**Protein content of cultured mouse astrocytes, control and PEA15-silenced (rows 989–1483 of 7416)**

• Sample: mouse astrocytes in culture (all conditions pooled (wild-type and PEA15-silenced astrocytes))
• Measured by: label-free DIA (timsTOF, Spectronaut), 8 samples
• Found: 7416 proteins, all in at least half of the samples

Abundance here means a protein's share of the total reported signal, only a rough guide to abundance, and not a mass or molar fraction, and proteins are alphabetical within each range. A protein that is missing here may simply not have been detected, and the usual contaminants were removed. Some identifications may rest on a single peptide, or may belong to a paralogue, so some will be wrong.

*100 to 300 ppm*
(Lyso)-N-acylphosphatidylethanolamine lipase (Abhd4); Acetyl-CoA carboxylase 1 (Acaca); Acyl-CoA dehydrogenase family member 10 (Acad10); Long-chain specific acyl-CoA dehydrogenase, mitochondrial (Acadl); Short/branched chain specific acyl-CoA dehydrogenase, mitochondrial (Acadsb); Peroxisomal acyl-coenzyme A oxidase 3 (Acox3); Lysosomal acid phosphatase (Acp2); Medium-chain acyl-CoA ligase ACSF2, mitochondrial (Acsf2); Fatty acid CoA ligase Acsl3 (Acsl3); Long-chain-fatty-acid--CoA ligase 6 (Acsl6); Disintegrin and metalloproteinase domain-containing protein 10 (Adam10); Alpha-adducin (Add1); Adhesion G protein-coupled receptor E5 (Adgre5); Hydroxyacid-oxoacid transhydrogenase, mitochondrial (Adhfe1); Adenosine kinase (Adk); Adenylosuccinate lyase (Adsl); Acylglycerol kinase, mitochondrial (Agk); S-adenosylhomocysteine hydrolase-like protein 1 (Ahcyl1); Aminoacyl tRNA synthase complex-interacting multifunctional protein 1 (Aimp1); Adenylate kinase 4, mitochondrial (Ak4); Delta-1-pyrroline-5-carboxylate synthase (Aldh18a1); Delta-1-pyrroline-5-carboxylate dehydrogenase, mitochondrial (Aldh4a1); THO complex subunit 4 (Alyref); Alpha-methylacyl-CoA racemase (Amacr); N-acetylglucosamine-6-phosphate deacetylase (Amdhd2); AMP deaminase 2 (Ampd2).
Ankyrin-3 (Ank3); Aminopeptidase N (Anpep); AP-2 complex subunit alpha-2 (Ap2a2); AP-3 complex subunit beta-1 (Ap3b1); Apoptosis inhibitor 5 (Api5); Methylthioribulose-1-phosphate dehydratase (Apip); MICOS complex subunit Mic27 (Apool); ADP-ribosylation factor 4 (Arf4); Rho GTPase-activating protein 5 (Arhgap5); Rho GDP-dissociation inhibitor 2 (Arhgdib); ADP-ribosylation factor-like protein 6-interacting protein 1 (Arl6ip1); ADP-ribosylation factor-like protein 8A (Arl8a); Actin-related protein 2/3 complex subunit 5-like protein (Arpc5l); Endoplasmic reticulum transmembrane helix translocase (Atp13a1); Plasma membrane calcium-transporting ATPase 4 (Atp2b4); Large proline-rich protein BAG6 (Bag6); Basal cell adhesion molecule (Bcam); Bcl-2-like protein 1 (Bcl2l1); Protein BRICK1 (Brk1); Complement C1q subcomponent subunit B (C1qb); Complement component 1 Q subcomponent-binding protein, mitochondrial (C1qbp); Complement C1q subcomponent subunit C (C1qc); Complement C1q tumor necrosis factor-related protein 5 (C1qtnf5); Calcium-binding protein 39 (Cab39); Calcium/calmodulin-dependent protein kinase type II subunit alpha (Camk2a); Calcium/calmodulin-dependent protein kinase type II subunit delta (Camk2d).
Calpain-1 catalytic subunit (Capn1); Calpain small subunit 1 (Capns1); Caprin-1 (Caprin1); F-actin-capping protein subunit beta (Capzb); Calcium-regulated heat stable protein 1 (Carhsp1); Cysteine--tRNA ligase, cytoplasmic (Cars1); Peripheral plasma membrane protein CASK (Cask); Chromobox protein homolog 3 (Cbx3); PAT complex subunit CCDC47 (Ccdc47); CD180 antigen (Cd180); CD2-associated protein (Cd2ap); Hsp90 co-chaperone Cdc37 (Cdc37); Cdc42 effector protein 4 (Cdc42ep4); Cadherin-2 (Cdh2); Centromere protein V (Cenpv); MICOS complex subunit Mic19 (Chchd3); Charged multivesicular body protein 4b (Chmp4b); CDGSH iron-sulfur domain-containing protein 1 (Cisd1); Chloride intracellular channel protein 6 (Clic6/Clic5); Putative lipid scramblase CLPTM1 (Clptm1); Clusterin (Clu); CCHC-type zinc finger nucleic acid binding protein (Cnbp); Calponin-2 (Cnn2); 2',3'-cyclic-nucleotide 3'-phosphodiesterase (Cnp); Procollagen galactosyltransferase 1 (Colgalt1); Coatomer subunit beta' (Copb2).
COP9 signalosome complex subunit 8 (Cops8); Ubiquinone biosynthesis O-methyltransferase, mitochondrial (Coq3); Coronin-1A (Coro1a); Coactosin-like protein (Cotl1); Cytochrome c oxidase copper chaperone (Cox17); Cytochrome c oxidase subunit 4 isoform 1, mitochondrial (Cox4i1); Cleavage and polyadenylation specificity factor subunit 3 (Cpsf3); Carnitine O-palmitoyltransferase 2, mitochondrial (Cpt2); Ketimine reductase mu-crystallin (Crym); Cold shock domain-containing protein E1 (Csde1); Casein kinase I isoform alpha (Csnk1a1); Casein kinase II subunit alpha (Csnk2a1); Casein kinase II subunit alpha' (Csnk2a2); Cysteine and glycine-rich protein 1 (Csrp1); Cleavage stimulation factor subunit 2 (Cstf2); Beta-catenin-like protein 1 (Ctnnbl1); CTP synthase 2 (Ctps2); Lysosomal protective protein (Ctsa); Dipeptidyl peptidase 1 (Ctsc); Pro-cathepsin H (Ctsh); Cytochrome b5 type B (Cyb5b); DDB1- and CUL4-associated factor 7 (Dcaf7); m7GpppX diphosphatase (Dcps); Dynactin subunit 1 (Dctn1); L-xylulose reductase (Dcxr); DNA damage-binding protein 1 (Ddb1).
Dehydrogenase/reductase SDR family member 7B (Dhrs7b); ATP-dependent RNA helicase DHX15 (Dhx15); ATP-dependent RNA helicase DHX30 (Dhx30); ATP-dependent RNA helicase A (Dhx9); Disco-interacting protein 2 homolog B (Dip2b); Dynein axonemal assembly factor 5 (Dnaaf5); DnaJ homolog subfamily C member 11 (Dnajc11); Dynamin-1-like protein (Dnm1l); Dipeptidyl peptidase 3 (Dpp3); Dihydropyrimidinase-related protein 4 (Dpysl4); Dystonin (Dst); Dual specificity protein phosphatase 3 (Dusp3); Cytoplasmic dynein 1 light intermediate chain 2 (Dync1li2); Dynein light chain Tctex-type 1 (Dynlt1); Enoyl-CoA delta isomerase 2 (Eci2); Proteasome adapter and scaffold protein ECM29 (Ecpas); Enhancer of mRNA-decapping protein 4 (Edc4); 116 kDa U5 small nuclear ribonucleoprotein component (Eftud2); EH domain-containing protein 3 (Ehd3); Eukaryotic translation initiation factor 2 subunit 3, X-linked (Eif2s3x); Eukaryotic translation initiation factor 2 subunit 3, Y-linked (Eif2s3y); Eukaryotic translation initiation factor 3 subunit E (Eif3e); Eukaryotic translation initiation factor 3 subunit F (Eif3f); Eukaryotic translation initiation factor 3 subunit I (Eif3i); Eukaryotic translation initiation factor 4E (Eif4e); Eukaryotic translation initiation factor 4 gamma 1 (Eif4g1).
Eukaryotic translation initiation factor 4 gamma 2 (Eif4g2); Elongator complex protein 3 (Elp3); ER membrane protein complex subunit 1 (Emc1); ER membrane protein complex subunit 4 (Emc4); BRCA2-interacting transcriptional repressor EMSY (Emsy); Ectonucleotide pyrophosphatase/phosphodiesterase family member 5 (Enpp5); Endoplasmic reticulum aminopeptidase 1 (Erap1); Erbin (Erbin); Electron transfer flavoprotein-ubiquinone oxidoreductase, mitochondrial (Etfdh); RNA-binding protein EWS (Ewsr1); Acyl-CoA 6-desaturase (Fads2); FAS-associated factor 2 (Faf2); Constitutive coactivator of PPAR-gamma-like protein 1 (FAM120A); Constitutive coactivator of PPAR-gamma-like protein 2 (Fam120c); Protein FAM98B (Fam98b); Phenylalanine--tRNA ligase beta subunit (Farsb); Ubiquitin-like FUBI-ribosomal protein eS30 fusion protein (Fau); Low affinity immunoglobulin gamma Fc region receptor II (Fcgr2); Ferrochelatase, mitochondrial (Fech); Peptidyl-prolyl cis-trans isomerase FKBP8 (Fkbp8); Flotillin-1 (Flot1); Flotillin-2 (Flot2); Galactokinase (Galk1); Glutamine amidotransferase-like class 1 domain-containing protein 1 (Gatd1); Glutamate--cysteine ligase catalytic subunit (Gclc); Stalled ribosome sensor GCN1 (Gcn1).
Glycine cleavage system H protein, mitochondrial (Gcsh); Gamma-glutamyl hydrolase (Ggh); Golgi apparatus protein 1 (Glg1); Glutaredoxin-1 (Glrx); Glycosyltransferase 8 domain-containing protein 1 (Glt8d1); GMP reductase 2 (Gmpr2); Guanine nucleotide-binding protein-like 1 (Gnl1); Golgin subfamily A member 3 (Golga3); Golgi reassembly-stacking protein 2 (Gorasp2); Glycerol-3-phosphate dehydrogenase 1-like protein (Gpd1l); Phospholipid hydroperoxide glutathione peroxidase GPX4 (Gpx4); Growth factor receptor-bound protein 2 (Grb2); GrpE protein homolog 1, mitochondrial (Grpel1); Glycogenin-1 (Gyg1); Histone H1.3 (H1-3); Histone H1.4 (H1-4); Histidine--tRNA ligase, cytoplasmic (Hars1); Host cell factor 1 (Hcfc1); Hematopoietic lineage cell-specific protein (Hcls1); Hepatoma-derived growth factor (Hdgf); E3 ubiquitin-protein ligase HECTD1 (Hectd1); Methyltransferase HEMK2 (Hemk2); Hepatic and glial cell adhesion molecule (Hepacam); 3-hydroxyisobutyryl-CoA hydrolase, mitochondrial (Hibch); Adenosine 5'-monophosphoramidase HINT1 (Hint1); Heterogeneous nuclear ribonucleoprotein L-like (Hnrnpll).
Heterogeneous nuclear ribonucleoprotein U-like protein 1 (Hnrnpul1); Heterogeneous nuclear ribonucleoprotein U-like protein 2 (Hnrnpul2); Protein Hook homolog 3 (Hook3); Hippocalcin-like protein 1 (Hpcal1); Hematopoietic prostaglandin D synthase (Hpgds); Hypoxanthine-guanine phosphoribosyltransferase (Hprt1); HCLS1-binding protein 3 (Hs1bp3); Estradiol 17-beta-dehydrogenase 11 (Hsd17b11); (3R)-3-hydroxyacyl-CoA dehydrogenase (Hsd17b8); Heat shock 70 kDa protein 1-like (Hspa1l); Isoleucine--tRNA ligase, cytoplasmic (Iars1); Interferon-induced protein with tetratricopeptide repeats 3 (Ifit3); Interleukin enhancer-binding factor 3 (Ilf3); Inosine-5'-monophosphate dehydrogenase 2 (Impdh2); Importin-5 (Ipo5); Integrin alpha-M (Itgam); Integrin beta-5 (Itgb5); Intersectin-1 (Itsn1); KH domain-containing, RNA-binding, signal transduction-associated protein 3 (Khdrbs3); Kinesin-1 heavy chain (Kif5b); Importin subunit alpha-1 (Kpna2); Ragulator complex protein LAMTOR3 (Lamtor3); Cytosol aminopeptidase (Lap3); Leucine--tRNA ligase, cytoplasmic (Lars1); Mitochondrial proton/calcium exchanger protein (Letm1); LIM and calponin homology domains-containing protein 1 (Limch1).
Lysophospholipid acyltransferase 5 (Lpcat3); Leucine-rich repeat and calponin homology domain-containing protein 1 (Lrch1); Low-density lipoprotein receptor-related protein 2 (Lrp2); Leucine-rich repeat-containing protein 47 (Lrrc47); Leucine-rich repeat-containing protein 57 (Lrrc57); Lymphocyte-specific protein 1 (Lsp1); Leukotriene A-4 hydrolase (Lta4h); Putative RNA-binding protein Luc7-like 2 (Luc7l2); Tyrosine-protein kinase Lyn (Lyn); Acyl-protein thioesterase 1 (Lypla1); Lysosomal alpha-mannosidase (Man2b1); Dual specificity mitogen-activated protein kinase kinase 2 (Map2k2); Myristoylated alanine-rich C-kinase substrate (Marcks); Methionine--tRNA ligase, cytoplasmic (Mars1); S-adenosylmethionine synthase isoform type-2 (Mat2a); Methionine adenosyltransferase 2 subunit beta (Mat2b); Mitochondrial antiviral-signaling protein (Mavs); DNA replication licensing factor MCM5 (Mcm5); DNA replication licensing factor MCM7 (Mcm7); Malignant T-cell-amplified sequence 1 (Mcts1); NAD-dependent malic enzyme, mitochondrial (Me2); LRP chaperone MESD (Mesd); Microsomal glutathione S-transferase 1 (Mgst1); Mannosyl-oligosaccharide glucosidase (Mogs); Multiple PDZ domain protein (Mpdz); Mannose-6-phosphate isomerase (Mpi).
Myosin phosphatase Rho-interacting protein (Mprip); Large ribosomal subunit protein uL15m (Mrpl15); Small ribosomal subunit protein uS9m (Mrps9); Methionine-R-sulfoxide reductase B1 (Msrb1); NADH-ubiquinone oxidoreductase chain 3 (mt-Nd3); Metastasis-associated protein MTA2 (Mta2); S-methyl-5'-thioadenosine phosphorylase (Mtap); ATP synthase F(0) complex subunit 8 (Mtatp8); Protein LYRIC (Mtdh); Monofunctional C1-tetrahydrofolate synthase, mitochondrial (Mthfd1l); Exosome RNA helicase MTR4 (Mtrex); Microsomal triglyceride transfer protein large subunit (Mttp); Major vault protein (Mvp); MYG1 exonuclease (Myg1); Unconventional myosin-Ic (Myo1c); Unconventional myosin-Ie (Myo1e); Unconventional myosin-Va (Myo5a); Unconventional myosin-IXb (Myo9b); N-acylethanolamine-hydrolyzing acid amidase (Naaa); Nuclear autoantigenic sperm protein (Nasp); ATP-dependent (S)-NAD(P)H-hydrate dehydratase (Naxd); Neurocalcin-delta (Ncald); Neutrophil cytosol factor 2 (Ncf2); Cytoplasmic protein NCK2 (Nck2); Nicastrin (Ncstn); NADH dehydrogenase [ubiquinone] 1 alpha subcomplex subunit 1 (Ndufa1).
NADH dehydrogenase [ubiquinone] 1 alpha subcomplex subunit 10, mitochondrial (Ndufa10); NADH dehydrogenase [ubiquinone] 1 alpha subcomplex subunit 2 (Ndufa2); NADH dehydrogenase [ubiquinone] 1 alpha subcomplex subunit 6 (Ndufa6); NADH dehydrogenase [ubiquinone] 1 beta subcomplex subunit 1 (Ndufb1); NADH dehydrogenase [ubiquinone] 1 beta subcomplex subunit 6 (Ndufb6); NADH dehydrogenase [ubiquinone] 1 beta subcomplex subunit 8, mitochondrial (Ndufb8); NADH dehydrogenase [ubiquinone] iron-sulfur protein 4, mitochondrial (Ndufs4); NADH dehydrogenase [ubiquinone] iron-sulfur protein 6, mitochondrial (Ndufs6); NADH dehydrogenase [ubiquinone] flavoprotein 2, mitochondrial (Ndufv2); Serine/threonine-protein kinase Nek9 (Nek9); Nuclear factor 1 A-type (Nfia); NFU1 iron-sulfur cluster scaffold homolog, mitochondrial (Nfu1); Na(+)/H(+) exchange regulatory cofactor NHE-RF1 (Nherf1); Nucleoside diphosphate kinase A (Nme1); Glycylpeptide N-tetradecanoyltransferase 2 (Nmt2); Nucleolar and coiled-body phosphoprotein 1 (Nolc1); 28S rRNA (cytosine-C(5))-methyltransferase (Nop2); Nucleolar protein 56 (Nop56); N-acetylneuraminate lyase (Npl); NSFL1 cofactor p47 (Nsfl1c); Nucleobindin-2 (Nucb2); Nuclear pore complex protein Nup133 (Nup133); Nuclear pore complex protein Nup85 (Nup85); Nuclear pore complex protein Nup93 (Nup93); Nuclear transport factor 2 (Nutf2); Nucleoredoxin (Nxn).
2'-5'-oligoadenylate synthase 1A (Oas1a); Obg-like ATPase 1 (Ola1); Oxysterol-binding protein 1 (Osbp); Oxysterol-binding protein-related protein 11 (Osbpl11); Oxysterol-binding protein-related protein 8 (Osbpl8); Oxysterol-binding protein-related protein 9 (Osbpl9); Osteopetrosis-associated transmembrane protein 1 (Ostm1); Succinyl-CoA:3-ketoacid coenzyme A transferase 1, mitochondrial (Oxct1); Oxidation resistance protein 1 (Oxr1); Proliferation-associated protein 2G4 (Pa2g4); Polyadenylate-binding protein 2 (Pabpn1); Protein kinase C and casein kinase substrate in neurons protein 2 (Pacsin2); Serine/threonine-protein kinase PAK 2 (Pak2); Palladin (Palld); Alpha-parvin (Parva); Pre-B-cell leukemia transcription factor-interacting protein 1 (Pbxip1); Proliferating cell nuclear antigen (Pcna); PDZ and LIM domain protein 1 (Pdlim1); PDZ and LIM domain protein 2 (Pdlim2); Pyridoxal-dependent decarboxylase domain-containing protein 1 (Pdxdc1); Peflin (Pef1); Prefoldin subunit 5 (Pfdn5); Prefoldin subunit 6 (Pfdn6); 6-phosphogluconolactonase (Pgls); Phosphoglucomutase-1 (Pgm1); Phosphoglucomutase-like protein 5 (Pgm5).
Phosphoethanolamine/phosphocholine phosphatase (Phospho1); Phosphatidylinositol-binding clathrin assembly protein (Picalm); Presequence protease, mitochondrial (Pitrm1); Phospholipase A-2-activating protein (Plaa); Putative phospholipase B-like 2 (Plbd2); 1-phosphatidylinositol 4,5-bisphosphate phosphodiesterase gamma-2 (Plcg2); Perilipin-3 (Plin3); Procollagen-lysine,2-oxoglutarate 5-dioxygenase 2 (Plod2); Myelin proteolipid protein (Plp1); N-fatty-acyl-amino acid synthase/hydrolase PM20D1 (Pm20d1); POU domain, class 3, transcription factor 3 (Pou3f3); Inorganic pyrophosphatase (Ppa1); Protein phosphatase 1G (Ppm1g); Protein phosphatase methylesterase 1 (Ppme1); Serine/threonine-protein phosphatase PP1-beta catalytic subunit (Ppp1cb); Protein phosphatase 1 regulatory subunit 12A (Ppp1r12a); Protein phosphatase 1 regulatory subunit 7 (Ppp1r7); Serine/threonine-protein phosphatase 2A 55 kDa regulatory subunit B alpha isoform (Ppp2r2a); Serine/threonine-protein phosphatase 2A 56 kDa regulatory subunit gamma isoform (Ppp2r5c); Serine/threonine-protein phosphatase 2B catalytic subunit beta isoform (Ppp3cb); Serine/threonine-protein phosphatase 5 (Ppp5c); Serine/threonine-protein phosphatase 6 catalytic subunit (Ppp6c); cAMP-dependent protein kinase type II-alpha regulatory subunit (Prkar2a); Pre-mRNA-processing factor 19 (Prpf19); U4/U6 small nuclear ribonucleoprotein Prp4 (Prpf4); Phosphoribosyl pyrophosphate synthase-associated protein 2 (Prpsap2).
Prosaposin (Psap); Proteasome subunit beta type-4 (Psmb4); 26S proteasome regulatory subunit 7 (Psmc2); 26S proteasome non-ATPase regulatory subunit 12 (Psmd12); 26S proteasome non-ATPase regulatory subunit 13 (Psmd13); 26S proteasome non-ATPase regulatory subunit 4 (Psmd4); 26S proteasome non-ATPase regulatory subunit 9 (Psmd9); Proteasome assembly chaperone 1 (Psmg1); Paraspeckle component 1 (Pspc1); Phosphoserine phosphatase (Psph); Polypyrimidine tract-binding protein 2 (Ptbp2); N-acetyltaurine hydrolase (Pter); Receptor-type tyrosine-protein phosphatase C (Ptprc); Transcriptional activator protein Pur-alpha (Pura); Glycogen phosphorylase, liver form (Pygl); Uncharacterized protein C2orf42 homolog (Q8R3C1); Uncharacterized protein C2orf72 homolog (Q9CYS6); Dihydropteridine reductase (Qdpr); Ras-related protein Rab-7L1 (Rab29); Ras-related protein Rab-2B (Rab2b); Ras-related protein Rab-33B (Rab33b); Rab3 GTPase-activating protein catalytic subunit (Rab3gap1); Ras-related protein Rab-5A (Rab5a); Rab GTPase-activating protein 1 (Rabgap1); Double-strand-break repair protein rad21 homolog (Rad21); mRNA export factor (Rae1).
Ran GTPase-activating protein 1 (Rangap1); Ras-related protein Rap-1A (Rap1a); Ras-related protein Rap-1b (Rap1b); Rap guanine nucleotide exchange factor 2 (Rapgef2); Serine hydrolase RBBP9 (Rbbp9); Splicing factor 45 (Rbm17); Regulator of chromosome condensation (Rcc1); mRNA cap guanine-N(7) methyltransferase (Rnmt); Rho-associated protein kinase 1 (Rock1); Protein XRP2 (Rp2); Replication protein A 14 kDa subunit (Rpa3); Large ribosomal subunit protein eL13 (Rpl13); Large ribosomal subunit protein eL15 (Rpl15); Large ribosomal subunit protein eL20 (Rpl18a); Large ribosomal subunit protein eL19 (Rpl19); Large ribosomal subunit protein eL21 (Rpl21); Ribosomal protein eL22-like 1 (Rpl22l1); Large ribosomal subunit protein eL24 (Rpl24); Large ribosomal subunit protein uL15 (Rpl27a); Large ribosomal subunit protein eL6 (Rpl6); Regulation of nuclear pre-mRNA domain-containing protein 1B (Rprd1b); Small ribosomal subunit protein uS17 (Rps11); Small ribosomal subunit protein uS15 (Rps13); Small ribosomal subunit protein uS19 (Rps15); Small ribosomal subunit protein eS25 (Rps25); Small ribosomal subunit protein eS27 (Rps27).
Ras-related protein R-Ras (Rras); Ras suppressor protein 1 (Rsu1); NAD(P)H oxidoreductase RTN4IP1, mitochondrial (Rtn4ip1); RUN and FYVE domain-containing protein 1 (Rufy1); Small COPII coat GTPase SAR1B (Sar1b); Secretory carrier-associated membrane protein 1 (Scamp1); Syntenin-1 (Sdcbp); Protein SEC13 homolog (Sec13); Protein transport protein Sec23A (Sec23a); Protein transport protein Sec31A (Sec31a); Protein transport protein Sec61 subunit alpha isoform 1 (Sec61a1); Methanethiol oxidase (Selenbp1); Protein SET (Set); Splicing factor 1 (Sf1); Splicing factor 3A subunit 3 (Sf3a3); NAD-dependent protein deacetylase sirtuin-2 (Sirt2); Solute carrier family 12 member 4 (Slc12a4); Mitochondrial 2-oxoglutarate/malate carrier protein (Slc25a11); Electrogenic aspartate/glutamate antiporter SLC25A13, mitochondrial (Slc25a13); Solute carrier family 66 member 3 (Slc66a3); Stromal membrane-associated protein 1 (Smap1); SWI/SNF-related matrix-associated actin-dependent regulator of chromatin subfamily A member 5 (Smarca5); Structural maintenance of chromosomes flexible hinge domain-containing protein 1 (Smchd1); SNARE-associated protein Snapin (Snapin); Sorting nexin-1 (Snx1); Sorting nexin-3 (Snx3).
Superoxide dismutase [Cu-Zn] (Sod1); Vinexin (Sorbs3); VPS10 domain-containing receptor SorCS2 (Sorcs2); Sorbitol dehydrogenase (Sord); Sorcin (Sri); Signal recognition particle receptor subunit beta (Srprb); Serine racemase (Srr); Serrate RNA effector molecule homolog (Srrt); Serine/arginine-rich splicing factor 5 (Srsf5); Serine/threonine-protein kinase 3 (Stk3); Serine/threonine-protein kinase 35 (Stk35); Stomatin (Stom); Serine-threonine kinase receptor-associated protein (Strap); Striatin-interacting protein 1 (Strip1); Dolichyl-diphosphooligosaccharide--protein glycosyltransferase subunit STT3A (Stt3a); Protein SGT1 homolog (Sugt1); Symplekin (Sympk); Synaptogyrin-1 (Syngr1); Threonine--tRNA ligase 1, cytoplasmic (Tars1); TBC1 domain family member 8 (Tbc1d8); Threonine synthase-like 1 (Thnsl1); THO complex subunit 2 (Thoc2); Mitochondrial import inner membrane translocase subunit Tim17-B (Timm17b); Mitochondrial import inner membrane translocase subunit Tim23 (Timm23); Tight junction protein 1 (Tjp1); Triokinase/FMN cyclase (Tkfc).
Transmembrane emp24 domain-containing protein 9 (Tmed9); Transmembrane protein 186 (Tmem186); Tropomodulin-2 (Tmod2); Thymosin beta-10 (Tmsb10); Thioredoxin-related transmembrane protein 1 (Tmx1); 182 kDa tankyrase-1-binding protein (Tnks1bp1); Mitochondrial import receptor subunit TOM34 (Tomm34); DNA topoisomerase 1 (Top1); DNA topoisomerase 2-alpha (Top2a); Nucleoprotein TPR (Tpr); CCA tRNA nucleotidyltransferase 1, mitochondrial (Trnt1); Translin-associated protein X (Tsnax); Tetratricopeptide repeat protein 1 (Ttc1); Twinfilin-1 (Twf1); Thioredoxin domain-containing protein 12 (Txndc12); Splicing factor U2AF 35 kDa subunit (U2af1); SUMO-activating enzyme subunit 2 (Uba2); Ubiquitin-conjugating enzyme E2 K (Ube2k); NEDD8-conjugating enzyme Ubc12 (Ube2m); Ubiquitin-conjugating enzyme E2 Q2 (Ube2q2); Ubiquilin-1 (Ubqln1); UBX domain-containing protein 7 (Ubxn7); Ubiquitin carboxyl-terminal hydrolase isozyme L3 (Uchl3); Ubiquitin carboxyl-terminal hydrolase isozyme L5 (Uchl5); UDP-glucose:glycoprotein glucosyltransferase 1 (Uggt1); UDP-glucuronosyltransferase 1A7 (Ugt1a7).
Cytochrome b-c1 complex subunit 9 (Uqcr10); Cytochrome b-c1 complex subunit 10 (Uqcr11); Cytochrome b-c1 complex subunit 7 (Uqcrb); Cytochrome b-c1 complex subunit Rieske, mitochondrial (Uqcrfs1); Cytochrome b-c1 complex subunit 6, mitochondrial (Uqcrh); Uroporphyrinogen decarboxylase (Urod); General vesicular transport factor p115 (Uso1); Ubiquitin carboxyl-terminal hydrolase 14 (Usp14); Ubiquitin carboxyl-terminal hydrolase 19 (Usp19); Protein VAC14 homolog (Vac14); Vesicle-associated membrane protein-associated protein A (Vapa); Vascular cell adhesion protein 1 (Vcam1); Deubiquitinating protein VCPIP1 (Vcpip1); Vacuolar protein sorting-associated protein 11 homolog (Vps11); Vacuolar protein sorting-associated protein 26A (Vps26a); Vacuolar protein sorting-associated protein 26C (Vps26c); Vacuolar protein sorting-associated protein 33B (Vps33b); Vacuolar protein sorting-associated protein 35 (Vps35); WD repeat-containing protein 37 (Wdr37); WD repeat-containing protein 76 (Wdr76); Exportin-5 (Xpo5); X-ray repair cross-complementing protein 5 (Xrcc5); Tyrosine--tRNA ligase, cytoplasmic (Yars1); Tyrosine-protein kinase Yes (Yes1); Synaptobrevin homolog YKT6 (Ykt6); 14-3-3 protein beta/alpha (Ywhab).
Zinc finger protein 82 (Zfp82).